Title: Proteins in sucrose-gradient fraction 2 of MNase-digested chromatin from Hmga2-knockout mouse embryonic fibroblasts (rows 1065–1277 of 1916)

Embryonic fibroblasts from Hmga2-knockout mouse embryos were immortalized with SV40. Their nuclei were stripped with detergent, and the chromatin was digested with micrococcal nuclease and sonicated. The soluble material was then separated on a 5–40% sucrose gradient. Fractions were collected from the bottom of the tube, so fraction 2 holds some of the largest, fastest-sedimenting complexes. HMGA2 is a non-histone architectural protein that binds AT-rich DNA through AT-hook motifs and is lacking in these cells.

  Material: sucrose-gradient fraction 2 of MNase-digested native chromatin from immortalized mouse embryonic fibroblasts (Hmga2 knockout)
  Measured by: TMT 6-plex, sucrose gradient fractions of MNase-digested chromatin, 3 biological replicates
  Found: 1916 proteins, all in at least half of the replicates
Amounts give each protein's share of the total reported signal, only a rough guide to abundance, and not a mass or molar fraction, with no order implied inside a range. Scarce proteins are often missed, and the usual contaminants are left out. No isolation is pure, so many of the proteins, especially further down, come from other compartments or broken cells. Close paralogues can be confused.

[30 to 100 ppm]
{"Gene": "Aatf", "Protein name": "Protein AATF", "Usual location": "nucleus and nucleolus"}
{"Gene": "Abcd3", "Protein name": "ATP-binding cassette sub-family D member 3", "Usual location": "peroxisome"}
{"Gene": "Abt1", "Protein name": "Activator of basal transcription 1", "Usual location": "nucleus and nucleolus"}
{"Gene": "Acadm", "Protein name": "Medium-chain specific acyl-CoA dehydrogenase, mitochondrial", "Usual location": "mitochondrion"}
{"Gene": "Acadvl", "Protein name": "Very long-chain specific acyl-CoA dehydrogenase, mitochondrial", "Usual location": "mitochondrion"}
{"Gene": "Actr10", "Protein name": "Actin-related protein 10", "Usual location": "cytoplasm and cytoskeleton"}
{"Gene": "Actr8", "Protein name": "Actin-related protein 8", "Usual location": "nucleus and chromosome"}
{"Gene": "Anapc10", "Protein name": "Anaphase-promoting complex subunit 10", "Usual location": ""}
{"Gene": "Anp32b", "Protein name": "Acidic leucine-rich nuclear phosphoprotein 32 family member B", "Usual location": "nucleus"}
{"Gene": "Anxa11", "Protein name": "Annexin A11", "Usual location": "cytoplasm and melanosome"}
{"Gene": "Arl6ip1", "Protein name": "ADP-ribosylation factor-like protein 6-interacting protein 1", "Usual location": "endomembrane system and endoplasmic reticulum"}
{"Gene": "Arl8b", "Protein name": "ADP-ribosylation factor-like protein 8B", "Usual location": "late endosome membrane and lysosome"}
{"Gene": "Atr", "Protein name": "Serine/threonine-protein kinase ATR", "Usual location": "nucleus and chromosome"}
{"Gene": "Bag2", "Protein name": "BAG family molecular chaperone regulator 2", "Usual location": ""}
{"Gene": "Bin1", "Protein name": "Myc box-dependent-interacting protein 1", "Usual location": "nucleus and cytoplasm"}
{"Gene": "Bop1", "Protein name": "Ribosome biogenesis protein BOP1", "Usual location": "nucleus and nucleolus"}
{"Gene": "Bpnt2", "Protein name": "Golgi-resident adenosine 3',5'-bisphosphate 3'-phosphatase", "Usual location": "Golgi"}
{"Gene": "Brix1", "Protein name": "Ribosome biogenesis protein BRX1 homolog", "Usual location": "nucleus and nucleolus"}
{"Gene": "Bysl", "Protein name": "Bystin", "Usual location": "cytoplasm and nucleus"}
{"Gene": "C1qbp", "Protein name": "Complement component 1 Q subcomponent-binding protein, mitochondrial", "Usual location": "mitochondrion and nucleus"}
{"Gene": "Ccdc12", "Protein name": "Coiled-coil domain-containing protein 12", "Usual location": ""}
{"Gene": "Ccdc47", "Protein name": "PAT complex subunit CCDC47", "Usual location": "endoplasmic reticulum and rough endoplasmic reticulum membrane"}
{"Gene": "Ccdc86", "Protein name": "Coiled-coil domain-containing protein 86", "Usual location": "nucleus and chromosome"}
{"Gene": "Ccnb1", "Protein name": "G2/mitotic-specific cyclin-B1", "Usual location": "cytoplasm and nucleus"}
{"Gene": "Cd2bp2", "Protein name": "CD2 antigen cytoplasmic tail-binding protein 2", "Usual location": "cytoplasm and nucleus"}
{"Gene": "Cd81", "Protein name": "CD81 antigen", "Usual location": "cell membrane and basolateral cell membrane"}
{"Gene": "Cdkn2a", "Protein name": "Tumor suppressor ARF", "Usual location": "nucleus and nucleolus"}
{"Gene": "Cisd1", "Protein name": "CDGSH iron-sulfur domain-containing protein 1", "Usual location": "mitochondrion"}
{"Gene": "Clasp1", "Protein name": "CLIP-associating protein 1", "Usual location": ""}
{"Gene": "Cnbp", "Protein name": "CCHC-type zinc finger nucleic acid binding protein", "Usual location": "nucleus and cytoplasm"}
{"Gene": "Cnn2", "Protein name": "Calponin-2", "Usual location": ""}
{"Gene": "Col4a1", "Protein name": "Collagen alpha-1(IV) chain", "Usual location": "secreted and extracellular space"}
{"Gene": "Col6a1", "Protein name": "Collagen alpha-1(VI) chain", "Usual location": "secreted and extracellular space"}
{"Gene": "Col6a3", "Protein name": "Collagen alpha-3(VI) chain", "Usual location": ""}
{"Gene": "Copa", "Protein name": "Coatomer subunit alpha", "Usual location": "cytoplasm and Golgi"}
{"Gene": "Copb2", "Protein name": "Coatomer subunit beta'", "Usual location": "cytoplasm and cytosol"}
{"Gene": "Cpne3", "Protein name": "Copine-3", "Usual location": "nucleus and cytoplasm"}
{"Gene": "Crtap", "Protein name": "Cartilage-associated protein", "Usual location": "secreted and extracellular space"}
{"Gene": "Csnk2b", "Protein name": "Casein kinase II subunit beta", "Usual location": "nucleus"}
{"Gene": "Cstf2t", "Protein name": "Cleavage stimulation factor subunit 2 tau variant", "Usual location": "nucleus"}
{"Gene": "Cyb5b", "Protein name": "Cytochrome b5 type B", "Usual location": "mitochondrion"}
{"Gene": "Cyp20a1", "Protein name": "Cytochrome P450 20A1", "Usual location": "membrane"}
{"Gene": "Ddx27", "Protein name": "Probable ATP-dependent RNA helicase DDX27", "Usual location": "nucleus and nucleolus"}
{"Gene": "Dhrs4", "Protein name": "Dehydrogenase/reductase SDR family member 4", "Usual location": "peroxisome"}
{"Gene": "Dhx36", "Protein name": "ATP-dependent DNA/RNA helicase DHX36", "Usual location": "nucleus and cytoplasm"}
{"Gene": "Dimt1", "Protein name": "Dimethyladenosine transferase", "Usual location": "nucleus and nucleoplasm"}
{"Gene": "Dld", "Protein name": "Dihydrolipoyl dehydrogenase, mitochondrial", "Usual location": "mitochondrion and nucleus"}
{"Gene": "Dnajc2", "Protein name": "DnaJ homolog subfamily C member 2", "Usual location": "nucleus and cytoplasm"}
{"Gene": "Dnajc9", "Protein name": "DnaJ homolog subfamily C member 9", "Usual location": "nucleus and cytoplasm"}
{"Gene": "Dnhd1", "Protein name": "Dynein heavy chain domain-containing protein 1", "Usual location": "cell projection and cilium"}
{"Gene": "Dpy30", "Protein name": "Protein dpy-30 homolog", "Usual location": "nucleus and Golgi"}
{"Gene": "Ebna1bp2", "Protein name": "Probable rRNA-processing protein EBP2", "Usual location": "nucleus and nucleolus"}
{"Gene": "Ech1", "Protein name": "Delta(3,5)-Delta(2,4)-dienoyl-CoA isomerase, mitochondrial", "Usual location": "mitochondrion and peroxisome"}
{"Gene": "Ecpas", "Protein name": "Proteasome adapter and scaffold protein ECM29", "Usual location": "endoplasmic reticulum and endosome"}
{"Gene": "Eif3e", "Protein name": "Eukaryotic translation initiation factor 3 subunit E", "Usual location": "cytoplasm and nucleus"}
{"Gene": "Eif3f", "Protein name": "Eukaryotic translation initiation factor 3 subunit F", "Usual location": "cytoplasm"}
{"Gene": "Eif3g", "Protein name": "Eukaryotic translation initiation factor 3 subunit G", "Usual location": "cytoplasm and nucleus"}
{"Gene": "Eif4e", "Protein name": "Eukaryotic translation initiation factor 4E", "Usual location": "cytoplasm and p-body"}
{"Gene": "Eno1", "Protein name": "Alpha-enolase", "Usual location": "cytoplasm and cell membrane"}
{"Gene": "Ephx1", "Protein name": "Epoxide hydrolase 1", "Usual location": "microsome membrane and endoplasmic reticulum"}
{"Gene": "Exosc4", "Protein name": "Exosome complex component RRP41", "Usual location": "cytoplasm and nucleus"}
{"Gene": "Exosc5", "Protein name": "Exosome complex component RRP46", "Usual location": "nucleus and nucleolus"}
{"Gene": "Fads2", "Protein name": "Acyl-CoA 6-desaturase", "Usual location": "endoplasmic reticulum"}
{"Gene": "Fam50a/Fam50b", "Protein name": "Protein FAM50A", "Usual location": "nucleus"}
{"Gene": "Fam98b", "Protein name": "Protein FAM98B", "Usual location": "nucleus and cytoplasm"}
{"Gene": "Farsb", "Protein name": "Phenylalanine--tRNA ligase beta subunit", "Usual location": "cytoplasm"}
{"Gene": "Flnc", "Protein name": "Filamin-C", "Usual location": "cytoplasm and membrane"}
{"Gene": "Foxk1", "Protein name": "Forkhead box protein K1", "Usual location": "nucleus and cytoplasm"}
{"Gene": "Frg1", "Protein name": "Protein FRG1", "Usual location": "nucleus and cajal body"}
{"Gene": "Ftl1", "Protein name": "Ferritin light chain 1", "Usual location": "cytoplasm and cytoplasmic vesicle"}
{"Gene": "Ftsj3", "Protein name": "pre-rRNA 2'-O-ribose RNA methyltransferase FTSJ3", "Usual location": "nucleus and nucleolus"}
{"Gene": "Fxr2", "Protein name": "RNA-binding protein FXR2", "Usual location": "cytoplasm and cytoplasmic ribonucleoprotein granule"}
{"Gene": "Glipr2", "Protein name": "Golgi-associated plant pathogenesis-related protein 1", "Usual location": "Golgi"}
{"Gene": "Gng12", "Protein name": "Guanine nucleotide-binding protein G(I)/G(S)/G(O) subunit gamma-12", "Usual location": "cell membrane"}
{"Gene": "Gnl3", "Protein name": "Guanine nucleotide-binding protein-like 3", "Usual location": "nucleus and nucleolus"}
{"Gene": "Golga2", "Protein name": "Golgin subfamily A member 2", "Usual location": "Golgi and endoplasmic reticulum"}
{"Gene": "Gpatch11", "Protein name": "G patch domain-containing protein 11", "Usual location": "chromosome and centromere"}
{"Gene": "Grb10", "Protein name": "Growth factor receptor-bound protein 10", "Usual location": "cytoplasm"}
{"Gene": "H1f10", "Protein name": "H1 histone family, member X", "Usual location": ""}
{"Gene": "Hcfc2", "Protein name": "Host cell factor 2", "Usual location": "cytoplasm and nucleus"}
{"Gene": "Hmox1", "Protein name": "Heme oxygenase 1", "Usual location": "endoplasmic reticulum"}
{"Gene": "Hnrnpll", "Protein name": "Heterogeneous nuclear ribonucleoprotein L-like", "Usual location": ""}
{"Gene": "Hnrnpul1", "Protein name": "Heterogeneous nuclear ribonucleoprotein U-like protein 1", "Usual location": "nucleus"}
{"Gene": "Hspa14", "Protein name": "Heat shock 70 kDa protein 14", "Usual location": "cytoplasm and cytosol"}
{"Gene": "Immt", "Protein name": "MICOS complex subunit Mic60", "Usual location": "mitochondrion"}
{"Gene": "Ino80e", "Protein name": "Ino80e protein", "Usual location": ""}
{"Gene": "Ints11", "Protein name": "Integrator complex subunit 11", "Usual location": "nucleus and cytoplasm"}
{"Gene": "Ints7", "Protein name": "Integrator complex subunit 7", "Usual location": "nucleus and chromosome"}
{"Gene": "Ist1", "Protein name": "IST1 homolog", "Usual location": "cytoplasmic vesicle and cytoplasm"}
{"Gene": "Khdrbs3", "Protein name": "KH domain-containing, RNA-binding, signal transduction-associated protein 3", "Usual location": "nucleus"}
{"Gene": "Kif5a", "Protein name": "Kinesin heavy chain isoform 5A", "Usual location": "cytoplasm and perinuclear region"}
{"Gene": "Kpna4", "Protein name": "Importin subunit alpha-3", "Usual location": "cytoplasm and nucleus"}
{"Gene": "Larp1", "Protein name": "La-related protein 1", "Usual location": "cytoplasm and cytoplasmic granule"}
{"Gene": "Larp4", "Protein name": "La-related protein 4", "Usual location": "cytoplasm and stress granule"}
{"Gene": "Lasp1", "Protein name": "LIM and SH3 domain protein 1", "Usual location": "cytoplasm and cell cortex"}
{"Gene": "Lbr", "Protein name": "Delta(14)-sterol reductase LBR", "Usual location": "nucleus and cytoplasm"}
{"Gene": "Lgals3", "Protein name": "Galectin-3", "Usual location": "cytoplasm and nucleus"}
{"Gene": "Lsm8", "Protein name": "U6 snRNA-associated Sm-like protein LSm8", "Usual location": "nucleus"}
{"Gene": "Luc7l", "Protein name": "Putative RNA-binding protein Luc7-like 1", "Usual location": ""}
{"Gene": "Man1a2", "Protein name": "Mannosyl-oligosaccharide 1,2-alpha-mannosidase IB", "Usual location": "Golgi"}
{"Gene": "Map7d1", "Protein name": "MAP7 domain-containing protein 1", "Usual location": "cytoplasm and cytoskeleton"}
{"Gene": "Marcks", "Protein name": "Myristoylated alanine-rich C-kinase substrate", "Usual location": "cell membrane and cytoplasm"}
{"Gene": "Mbnl1", "Protein name": "Muscleblind-like protein 1", "Usual location": "nucleus and cytoplasm"}
{"Gene": "Med19", "Protein name": "Mediator of RNA polymerase II transcription subunit 19", "Usual location": "nucleus"}
{"Gene": "Med22", "Protein name": "Mediator of RNA polymerase II transcription subunit 22", "Usual location": "nucleus"}
{"Gene": "Med23", "Protein name": "Mediator of RNA polymerase II transcription subunit 23", "Usual location": "nucleus"}
{"Gene": "Med27", "Protein name": "Mediator of RNA polymerase II transcription subunit 27", "Usual location": "nucleus"}
{"Gene": "Med6", "Protein name": "Mediator of RNA polymerase II transcription subunit 6", "Usual location": "nucleus"}
{"Gene": "Men1", "Protein name": "Menin", "Usual location": "nucleus"}
{"Gene": "Metap1", "Protein name": "Methionine aminopeptidase 1", "Usual location": "cytoplasm"}
{"Gene": "Mkln1", "Protein name": "Muskelin", "Usual location": "cytoplasm and cytosol"}
{"Gene": "Mrps27", "Protein name": "Small ribosomal subunit protein mS27", "Usual location": "cytoplasm and mitochondrion"}
{"Gene": "Mtch2", "Protein name": "Mitochondrial carrier homolog 2", "Usual location": "mitochondrion"}
{"Gene": "Myadm", "Protein name": "Myeloid-associated differentiation marker", "Usual location": "membrane"}
{"Gene": "Naa50", "Protein name": "N-alpha-acetyltransferase 50", "Usual location": "cytoplasm and nucleus"}
{"Gene": "Nap1l1", "Protein name": "Nucleosome assembly protein 1-like 1", "Usual location": "nucleus and cytoplasm"}
{"Gene": "Nars1", "Protein name": "Asparagine--tRNA ligase, cytoplasmic", "Usual location": "cytoplasm"}
{"Gene": "Ncbp1", "Protein name": "Nuclear cap-binding protein subunit 1", "Usual location": "nucleus and cytoplasm"}
{"Gene": "Ndufab1", "Protein name": "Acyl carrier protein, mitochondrial", "Usual location": "mitochondrion"}
{"Gene": "Nkrf", "Protein name": "NF-kappa-B-repressing factor", "Usual location": "nucleus and nucleolus"}
{"Gene": "Nmt1", "Protein name": "Glycylpeptide N-tetradecanoyltransferase 1", "Usual location": "cytoplasm and cytosol"}
{"Gene": "Noc2l", "Protein name": "Nucleolar complex protein 2 homolog", "Usual location": "nucleus and nucleoplasm"}
{"Gene": "Nol10", "Protein name": "Nucleolar protein 10", "Usual location": "nucleus and nucleolus"}
{"Gene": "Nol11", "Protein name": "Nucleolar protein 11", "Usual location": "nucleus and nucleolus"}
{"Gene": "Nol7", "Protein name": "U3 small nucleolar RNA-associated protein NOL7", "Usual location": "nucleus and nucleolus"}
{"Gene": "Npm3", "Protein name": "Nucleoplasmin-3", "Usual location": "nucleus and nucleolus"}
{"Gene": "Nsun2", "Protein name": "RNA cytosine C(5)-methyltransferase NSUN2", "Usual location": "nucleus and nucleolus"}
{"Gene": "Nufip2", "Protein name": "FMR1-interacting protein NUFIP2", "Usual location": "nucleus and cytoplasm"}
{"Gene": "Nup214", "Protein name": "Nuclear pore complex protein Nup214", "Usual location": "nucleus and nuclear pore complex"}
{"Gene": "Nup98", "Protein name": "Nuclear pore complex protein Nup98-Nup96", "Usual location": "nucleus and nuclear pore complex"}
{"Gene": "Parva", "Protein name": "Alpha-parvin", "Usual location": "cell junction and focal adhesion"}
{"Gene": "Pdcd11", "Protein name": "Protein RRP5 homolog", "Usual location": "nucleus and nucleolus"}
{"Gene": "Pdcd6ip", "Protein name": "Programmed cell death 6-interacting protein", "Usual location": "cytoplasm and cytosol"}
{"Gene": "Pdgfrb", "Protein name": "Platelet-derived growth factor receptor beta", "Usual location": "cell membrane and cytoplasmic vesicle"}
{"Gene": "Pelp1", "Protein name": "Proline-, glutamic acid- and leucine-rich protein 1", "Usual location": "nucleus and nucleolus"}
{"Gene": "Pex14", "Protein name": "Peroxisomal membrane protein PEX14", "Usual location": "peroxisome"}
{"Gene": "Pgk1", "Protein name": "Phosphoglycerate kinase 1", "Usual location": "cytoplasm and cytosol"}
{"Gene": "Phf2", "Protein name": "Lysine-specific demethylase PHF2", "Usual location": "nucleus and nucleolus"}
{"Gene": "Polr3d", "Protein name": "DNA-directed RNA polymerase III subunit RPC4", "Usual location": "nucleus"}
{"Gene": "Polr3f", "Protein name": "DNA-directed RNA polymerase III subunit RPC6", "Usual location": "nucleus"}
{"Gene": "Pop4", "Protein name": "Ribonuclease P protein subunit p29", "Usual location": "nucleus and nucleolus"}
{"Gene": "Ppih", "Protein name": "Peptidyl-prolyl cis-trans isomerase H", "Usual location": "nucleus and cytoplasm"}
{"Gene": "Ppp1r8", "Protein name": "Nuclear inhibitor of protein phosphatase 1", "Usual location": "nucleus"}
{"Gene": "Praf2", "Protein name": "PRA1 family protein 2", "Usual location": "endosome membrane"}
{"Gene": "Prpf3", "Protein name": "U4/U6 small nuclear ribonucleoprotein Prp3", "Usual location": "nucleus"}
{"Gene": "Prpf31", "Protein name": "U4/U6 small nuclear ribonucleoprotein Prp31", "Usual location": "nucleus and cajal body"}
{"Gene": "Prpf38a", "Protein name": "Pre-mRNA-splicing factor 38A", "Usual location": "nucleus"}
{"Gene": "Prrc2c", "Protein name": "Protein PRRC2C", "Usual location": "cytoplasm and stress granule"}
{"Gene": "Prrx1", "Protein name": "Paired mesoderm homeobox protein 1", "Usual location": "nucleus"}
{"Gene": "Psmd8", "Protein name": "26S proteasome non-ATPase regulatory subunit 8", "Usual location": ""}
{"Gene": "Q5XFZ0", "Protein name": "UPF0711 protein C18orf21 homolog", "Usual location": ""}
{"Gene": "Rab14", "Protein name": "Ras-related protein Rab-14", "Usual location": "recycling endosome and early endosome membrane"}
{"Gene": "Rab5c/Rab5b", "Protein name": "Ras-related protein Rab-5C", "Usual location": "cell membrane and early endosome membrane"}
{"Gene": "Rala", "Protein name": "Ras-related protein Ral-A", "Usual location": "cell membrane and cleavage furrow"}
{"Gene": "Ranbp9", "Protein name": "Ran-binding protein 9", "Usual location": "cytoplasm and cell membrane"}
{"Gene": "Raver1", "Protein name": "Ribonucleoprotein PTB-binding 1", "Usual location": "nucleus and cytoplasm"}
{"Gene": "Rbpms2", "Protein name": "RNA-binding protein with multiple splicing 2", "Usual location": "cytoplasm and nucleus"}
{"Gene": "Rfc4", "Protein name": "Replication factor C subunit 4", "Usual location": "nucleus"}
{"Gene": "Riox2", "Protein name": "Ribosomal oxygenase 2", "Usual location": "nucleus and nucleolus"}
{"Gene": "Rpa1", "Protein name": "Replication protein A 70 kDa DNA-binding subunit", "Usual location": "nucleus and pml body"}
{"Gene": "Rprd1a", "Protein name": "Regulation of nuclear pre-mRNA domain-containing protein 1A", "Usual location": "nucleus"}
{"Gene": "Rps29", "Protein name": "Small ribosomal subunit protein uS14", "Usual location": "cytoplasm and cytosol"}
{"Gene": "Rrp15", "Protein name": "RRP15-like protein", "Usual location": ""}
{"Gene": "Rtn1", "Protein name": "Reticulon-1", "Usual location": "endoplasmic reticulum and Golgi"}
{"Gene": "S100a11", "Protein name": "Protein S100-A11", "Usual location": "cytoplasm and nucleus"}
{"Gene": "Sbf1", "Protein name": "Myotubularin-related protein 5", "Usual location": "cytoplasm and perinuclear region"}
{"Gene": "Scaf4/Scaf8", "Protein name": "SR-related and CTD-associated factor 4", "Usual location": "nucleus"}
{"Gene": "Scd3/Scd1/Scd2/…", "Protein name": "Acyl-CoA desaturase 3", "Usual location": "endoplasmic reticulum and microsome membrane"}
{"Gene": "Scfd1", "Protein name": "Sec1 family domain-containing protein 1", "Usual location": "cytoplasm and endoplasmic reticulum"}
{"Gene": "Serf2/Serf1", "Protein name": "Small EDRK-rich factor 2", "Usual location": ""}
{"Gene": "Slc38a2", "Protein name": "Sodium-coupled neutral amino acid symporter 2", "Usual location": "cell membrane"}
{"Gene": "Slc4a7", "Protein name": "Sodium bicarbonate cotransporter 3", "Usual location": "basolateral cell membrane and apical cell membrane"}
{"Gene": "Smc1b", "Protein name": "Structural maintenance of chromosomes protein 1B", "Usual location": "nucleus and chromosome"}
{"Gene": "Smg1", "Protein name": "Serine/threonine-protein kinase SMG1", "Usual location": "nucleus and cytoplasm"}
{"Gene": "Srprb", "Protein name": "Signal recognition particle receptor subunit beta", "Usual location": "endoplasmic reticulum"}
{"Gene": "Srsf5", "Protein name": "Serine/arginine-rich splicing factor 5", "Usual location": "nucleus"}
{"Gene": "Stip1", "Protein name": "Stress-induced-phosphoprotein 1", "Usual location": "cytoplasm and nucleus"}
{"Gene": "Strbp", "Protein name": "Spermatid perinuclear RNA-binding protein", "Usual location": "cytoplasm and cytoskeleton"}
{"Gene": "Stt3a", "Protein name": "Dolichyl-diphosphooligosaccharide--protein glycosyltransferase subunit STT3A", "Usual location": ""}
{"Gene": "Stxbp1", "Protein name": "Syntaxin-binding protein 1", "Usual location": "cytoplasm and cytosol"}
{"Gene": "Sypl1", "Protein name": "Synaptophysin-like protein 1", "Usual location": "cytoplasmic vesicle membrane and melanosome"}
{"Gene": "Tagln", "Protein name": "Transgelin", "Usual location": "cytoplasm"}
{"Gene": "Tbl1x", "Protein name": "F-box-like/WD repeat-containing protein TBL1X", "Usual location": "nucleus"}
{"Gene": "Tbrg1", "Protein name": "Transforming growth factor beta regulator 1", "Usual location": "nucleus"}
{"Gene": "Terf2", "Protein name": "Telomeric repeat-binding factor 2", "Usual location": "nucleus and chromosome"}
{"Gene": "Tial1", "Protein name": "Nucleolysin TIAR", "Usual location": "nucleus and cytoplasm"}
{"Gene": "Tln2", "Protein name": "Talin-2", "Usual location": "cytoplasm and cell junction"}
{"Gene": "Tm9sf2", "Protein name": "Transmembrane 9 superfamily member 2", "Usual location": "endosome membrane and Golgi"}
{"Gene": "Tma7", "Protein name": "Translation machinery-associated protein 7", "Usual location": ""}
{"Gene": "Tmem109", "Protein name": "Voltage-gated monoatomic cation channel TMEM109", "Usual location": "nucleus and endoplasmic reticulum"}
{"Gene": "Tmem165", "Protein name": "Putative divalent cation/proton antiporter TMEM165", "Usual location": "Golgi"}
{"Gene": "Tmem43", "Protein name": "Transmembrane protein 43", "Usual location": "endoplasmic reticulum and nucleus"}
{"Gene": "Tmod3", "Protein name": "Tropomodulin-3", "Usual location": "cytoplasm and cytoskeleton"}
{"Gene": "Tomm22", "Protein name": "Mitochondrial import receptor subunit TOM22 homolog", "Usual location": "mitochondrion"}
{"Gene": "Tpm1", "Protein name": "Tropomyosin alpha-1 chain", "Usual location": "cytoplasm and cytoskeleton"}
{"Gene": "Tpt1", "Protein name": "Translationally-controlled tumor protein", "Usual location": "cytoplasm"}
{"Gene": "Trim33", "Protein name": "E3 ubiquitin-protein ligase TRIM33", "Usual location": "nucleus"}
{"Gene": "Tssc4", "Protein name": "U5 small nuclear ribonucleoprotein TSSC4", "Usual location": "nucleus and cytoplasm"}
{"Gene": "Ttf2", "Protein name": "Transcription termination factor 2", "Usual location": "cytoplasm and nucleus"}
{"Gene": "Tubg1/Tubg2", "Protein name": "Tubulin gamma-1 chain", "Usual location": "cytoplasm and cytoskeleton"}
{"Gene": "Ubtf", "Protein name": "Nucleolar transcription factor 1", "Usual location": "nucleus and nucleolus"}
{"Gene": "Utp18", "Protein name": "U3 small nucleolar RNA-associated protein 18 homolog", "Usual location": "nucleus and nucleolus"}
{"Gene": "Utp4", "Protein name": "U3 small nucleolar RNA-associated protein 4 homolog", "Usual location": "nucleus and nucleolus"}
{"Gene": "Vamp8", "Protein name": "Vesicle-associated membrane protein 8", "Usual location": "lysosome and late endosome membrane"}
{"Gene": "Vps35", "Protein name": "Vacuolar protein sorting-associated protein 35", "Usual location": "cytoplasm and membrane"}
{"Gene": "Vps72", "Protein name": "Vacuolar protein sorting-associated protein 72 homolog", "Usual location": "nucleus"}
{"Gene": "Wdr26", "Protein name": "WD repeat-containing protein 26", "Usual location": "cytoplasm and nucleus"}
{"Gene": "Wdr75", "Protein name": "WD repeat-containing protein 75", "Usual location": "nucleus and nucleolus"}
{"Gene": "Yap1", "Protein name": "Transcriptional coactivator YAP1", "Usual location": "cytoplasm and nucleus"}
{"Gene": "Yy1/Yy2", "Protein name": "Transcriptional repressor protein YY1", "Usual location": "nucleus and cytoplasm"}
{"Gene": "Zc3h14", "Protein name": "Zinc finger CCCH domain-containing protein 14", "Usual location": "nucleus"}
{"Gene": "Zeb1", "Protein name": "Zinc finger E-box-binding homeobox 1", "Usual location": "nucleus"}
{"Gene": "Znf687", "Protein name": "Zinc finger protein 687", "Usual location": "cytoplasm and nucleus"}